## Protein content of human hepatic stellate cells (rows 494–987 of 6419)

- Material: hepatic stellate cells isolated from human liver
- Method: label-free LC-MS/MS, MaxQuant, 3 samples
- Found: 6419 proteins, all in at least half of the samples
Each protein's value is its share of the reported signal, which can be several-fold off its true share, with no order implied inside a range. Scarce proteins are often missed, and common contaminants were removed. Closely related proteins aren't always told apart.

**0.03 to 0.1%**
- ADH5
- AKAP12
- ALDH1B1
- ANO10
- AP2M1
- ARL8B
- ARPC5
- ATP5PB
- ATP6V0D1
- BAG3
- CAPZA1
- CD59
- CDC42
- COL5A1
- COL6A2
- COPE
- COX5A
- CTNND1
- DDX17
- DYNLL1
- EIF2S1
- EMC1
- ENG
- FAM120A
- FAU
- FERMT2
- GFPT1
- GSTO1
- H1-5
- HSPA4
- IGFBP7
- ITGA5
- JUP
- KHDRBS1
- KHSRP
- KRT19
- LAMB1
- LETM1
- LONP1
- MAP1A
- MPRIP
- MRC2
- NAPA
- NUCB1
- PA2G4
- PAPSS2
- PCK2
- PFKL
- PRMT1
- PSME1
- QARS1
- RAB10
- RAB14
- RHOA
- RPL22
- RPL23
- RPL24
- RPL28
- RPL29
- RPL36
- RPS10
- RPS15A
- RPS23
- RPS27L
- RTN3
- SACM1L
- SEC23A
- SEC63
- SET/SETSIP
- SF3B1
- SFXN3
- SHMT2
- SLC38A2
- SNRNP200
- SQOR
- STIP1
- SYNPO2
- TALDO1
- THY1
- TMEM33
- TRIM28
- UGP2
- UQCRC1
- USP9X
- VAPA

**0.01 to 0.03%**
- AARS1
- ABCD3
- ACAA1
- ACBD3
- ACOT9
- ACSL3
- ACTBL2
- ACTR1A
- ADAM10
- ADD1
- AHCY
- AHNAK2
- AIFM1
- AK2
- AK3
- AKR1B1
- ALDH1A1
- ALDH1L2
- ALDH4A1
- ALDH7A1
- ALDH9A1
- ANXA7
- AP2A2
- AP2S1
- AP3B1
- AP3D1
- APOB
- APP
- ARHGDIA
- ARHGEF2
- ARL6IP5
- ARMCX3
- ASAH1
- ASCC3
- ATIC
- ATP13A1
- ATP1B3
- ATP5MC2/ATP5MC1/ATP5MC3
- ATP5ME
- ATP5MF
- ATP5MK
- ATP5PD
- ATP6V1E1
- ATP6V1G1
- B2M
- B4DLN1 Mitochondrial dicarboxylate carrier
- BCLAF1
- BST1
- BZW1
- C3
- CACNA2D1
- CAD
- CAMK2D
- CAPZA2
- CAT
- CAVIN2
- CAVIN3
- CBR1
- CCDC47
- CD151
- CD81
- CD9
- CDC42BPB
- CDH2
- CDIPT
- CDK17
- CHCHD3
- CKAP5
- CLCN7
- CLIP1
- CLPB
- CLPTM1
- CLTA
- CLTB
- CNP
- CNPY2
- CNTNAP1
- COL4A1
- COL4A2
- COL6A3
- CORO1B
- COX4I1
- CPNE1
- CPNE3
- CPT1A
- CSDE1
- CTSA
- CYB5B
- CYCS
- CYFIP1
- DAB2
- DCTN1
- DCTN2
- DDRGK1
- DDX21
- DDX39B
- DECR1
- DHCR7
- DKC1
- DLD
- DNAJB11
- DNAJC13
- DNAJC3
- DNM2
- DPM3
- DSP
- DST
- DYNC1I2
- DYNC1LI2
- ECE1
- ECH1
- EEF1B2
- EFTUD2
- EHD1
- EIF2S2
- EIF3B
- EIF3C/EIF3CL
- EIF3E
- EIF3L
- EIF4A3
- EIF5B
- ELAVL1
- EMP3
- ENAH
- EPB41L2
- ERO1A
- ESYT2
- ETF1
- ETHE1
- EZR
- FAF2
- FBL
- FBLIM1
- FBN1
- FDXR
- FH
- FLII
- FLOT2
- FNDC3B
- FTL
- FUBP1
- FUS
- GALNT2
- GATD3
- GBE1
- GBF1
- GLB1
- GNA11
- GNB2
- GNG12
- GOLGB1
- GPNMB
- GPX8
- GSTK1
- H6PD
- HACD3
- HADH
- HEXB
- HK2
- HLA-A
- HMGB1
- HNRNPAB
- HNRNPDL
- HNRNPF
- HNRNPH3
- HNRNPR
- HNRNPUL2
- HP1BP3
- HSPG2
- HSPH1
- IARS2
- ICAM1
- IFI16
- IGF2R
- ILK
- IMPDH2
- IPO7
- ITGA1
- ITGA11
- ITM2B
- KARS1
- KLC1
- KPNA3
- LACTB
- LGALS3BP
- LMF2
- LMNB2
- LNPEP
- LPCAT2
- LRRFIP1
- LSS
- MAGT1
- MANF
- MAP4K4
- MAPK1
- MAPRE1
- MARS1
- MBOAT7
- MDH1
- ME2
- MGST3
- MIA3
- MIF
- MLEC
- MTDH
- MTHFD1
- MTHFD1L
- MXRA7
- MYBBP1A
- MYH11
- MYL9
- MYLK
- MYO6
- NCEH1
- NCKAP1
- NCLN
- NCSTN
- NDUFA9
- NDUFS1
- NDUFS2
- NEMF
- NES
- NIBAN1
- NIBAN2
- NONO
- NOP56
- NOP58
- NPEPPS
- NPTN
- NQO1
- NSDHL
- NUCB2
- OSBPL8
- P3H3
- PABPC4
- PAFAH1B1
- PALM2AKAP2
- PARK7
- PARVA
- PC
- PCBP2
- PDHA1
- PDIA5
- PDLIM1
- PDLIM3
- PGD
- PGM1
- PGRMC1
- PI4K2A
- PICALM
- PIEZO1
- PITRM1
- PLBD2
- PLD3
- PLIN3
- PLP2
- PLPP1
- PLXNB2
- PON2
- POR
- PPIC
- PPP1R12A
- PPP2CB
- PRDX2
- PRKAR1A
- PRPF8
- PRPS1
- PSAT1
- PSMA1
- PSMA2
- PSMA3
- PSMA4
- PSMA5
- PSMA6
- PSMB1
- PSMB2
- PSMB4
- PSMB5
- PSMC1
- PSMC2
- PSMC5
- PSMC6
- PSMD11
- PSMD12
- PSMD13
- PSMD6
- PTGS1
- PXDN
- PYCR1
- PYGB
- RAB32
- RAC2
- RAD23B
- RALA
- RALY
- RBM14
- RBMX
- RCN3
- RECQL
- REEP5
- RER1
- RETSAT
- RNPEP
- ROCK2
- RPL21
- RPL31
- RPL34
- RPL35
- RPL38
- RPLP1
- RPS21
- RPS24
- RPS26/RPS26P11
- RPS28
- RRAS
- RSL1D1
- RTCB
- RTRAF
- RUVBL1
- RUVBL2
- S100A13
- S100A4
- SAMM50
- SCFD1
- SDF4
- SDHA
- SEC11A
- SEC13
- SEC24D
- SEC61G
- SERBP1
- SERPINB6
- SERPINE2
- SF3B2
- SF3B3
- SFXN1
- SLC12A4
- SLC16A3
- SLC1A5
- SLC25A11
- SLC25A13
- SLC25A24
- SLC30A7
- SNRNP70
- SNRPB/SNRPN
- SNRPD1
- SNRPD2
- SNRPE
- SOD1
- SPCS2
- SRPRA
- SRRM2
- SRSF1
- SRSF2
- SRSF7
- SSB
- SSBP1
- STING1
- STOML2
- STRAP
- STT3B
- STX12
- SUB1
- SUCLA2
- SUCLG1
- SUCLG2
- TBL2
- TECR
- TFG
- TM9SF2
- TM9SF3
- TMED5
- TMED9
- TMEM106B
- TMEM109
- TMEM165
- TMEM214
- TMOD3
- TMX3
- TNKS1BP1
- TNPO1
- TNS1
- TOR1AIP1
- TPD52L2
- TPP1
- TPR
- TPT1
- TRAP1
- TRIM25
- TRIOBP
- TST
- TUBA1C
- U2AF2
- UACA
- UBR4
- UFL1
- UPF1
- UQCRC2
- USO1
- UTRN
- VAMP3
- VAPB
- VASP
- XPO1
- YARS1
- YBX3
- YIF1B
- YWHAH
- ZMPSTE24